**ESRRG Estrogen-related receptor gamma, Homo sapiens [P62508]**

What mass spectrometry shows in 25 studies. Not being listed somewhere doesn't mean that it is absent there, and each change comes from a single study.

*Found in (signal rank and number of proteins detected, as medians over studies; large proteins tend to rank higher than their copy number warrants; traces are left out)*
• breast  #900 of 7300 (1 study)
• SK-N-BE(2) cells (Homo sapiens with Human alphaherpesvirus 3)  #3200 of 5600 (1 study)
• SK-N-BE(2) cells  #3200 of 5600 (1 study)
• SH-SY5Y cells  #4600 of 9400 (3 studies, 4200 to 5200)
• cancer cell lines  #4200 of 7300 (1 study)
• germinal vesicle oocytes  #3800 of 6000 (1 study)
• iPSC-derived dopaminergic neurons  #4900 of 8800 (1 study)
• hESC-derived organoids  #4600 of 7200 (1 study)
• BE(2)-C cells  #4800 of 7400 (1 study)
• medulloblastoma  #5200 of 8200 (1 study)
• medulloblastoma tumor  #5300 of 8300 (1 study)
• iPSC-derived cardiomyocytes  #6700 of 11000 (1 study)
• Merkel cell carcinoma xenograft tumor (Homo sapiens with Mus musculus)  #7400 of 11000 (1 study)

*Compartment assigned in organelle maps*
• nucleus  HEK293 cells

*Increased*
• day 10 of neuronal differentiation vs undifferentiated iPSCs [human KOLF2.1J iPSCs differentiated into neurons in culture]: 2.6x (n=5)
• day 14 of neuronal differentiation vs undifferentiated iPSCs [human KOLF2.1J iPSCs differentiated into neurons in culture]: 3.9x (n=5)
• day 21 of neuronal differentiation vs undifferentiated iPSCs [human KOLF2.1J iPSCs differentiated into neurons in culture]: 4.9x (n=5)
• day 28 of neuronal differentiation vs undifferentiated iPSCs [human KOLF2.1J iPSCs differentiated into neurons in culture]: 6.7x (n=5)
• day 9 of differentiation vs day 0 iPSCs [human Ff-I01 iPSCs differentiated into hepatocyte-like cells in 2D culture]: 6.6x (n=3)
• day 11 of differentiation vs day 0 iPSCs [human Ff-I01 iPSCs differentiated into hepatocyte-like cells in 2D culture]: 6.1x (n=3)
• day 13 of differentiation vs day 0 iPSCs [human Ff-I01 iPSCs differentiated into hepatocyte-like cells in 2D culture]: 1.9x (n=3)
• retinoic acid (7 days) vs vehicle [human SH-SY5Y neuroblastoma cells]: 2.3x (n=3)

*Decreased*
• chronic heat stress 39 °C for 1 day vs 37 °C, Hsp90α knockout [human HEK293T cells]: 1.9x (n=3)
• chronic heat stress 39 °C for 4 days vs 37 °C, Hsp90α knockout [human HEK293T cells]: 2.7x (n=3)
• chronic heat stress 39 °C for 4 days vs 37 °C, Hsp90β knockout [human HEK293T cells]: 1.8x (n=3)
• day 60 vs day 5 of maturation, cTnC D65A mutant [human iPSC-derived cardiomyocytes]: quantified only in D65A day 5 (n=3)
• H1N1 (MOI 5, 48 h) vs mock infection [human iPSC-derived (KOLF2.1J) neurons differentiated for 21 days]: 2.1x (n=3)
• HSV-1 (MOI 1, 5 days) vs mock infection [human iPSC-derived (KOLF2.1J) neurons differentiated for 21 days]: 1.5x (n=3)
• retinoic acid then retinoic acid plus TPA in 3% FBS for 6 days vs undifferentiated [human SH-SY5Y neuroblastoma cells]: 7.4x (n=3)
• SW620 vs SW480 cells [human SW620 colorectal adenocarcinoma cells vs human SW480 colorectal adenocarcinoma cells]: 1.6x (n=3)
• etoposide-resistant WERI-ETOR vs parental WERI-RB1 [human WERI-RB1 retinoblastoma cells]: 2.5x (n=5)

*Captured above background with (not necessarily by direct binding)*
• anti-GATA4 pull-down from wild-type vs GATA4-knockout cells [anti-GATA4 pull-downs from nuclear extracts of human iPSC-derived cardiac progenitors]: quantified only in wild type (n=3)

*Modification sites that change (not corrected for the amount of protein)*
• K231 acetylation (P62508): MS-275 (3 µM, 24 h) vs untreated [human HAP1 cells]: 1.4x higher (n=3)
• K231 acetylation (P62508): catalytically inactive HDAC2 transgene vs wild type [human HAP1 cells]: 2.6x higher (n=3)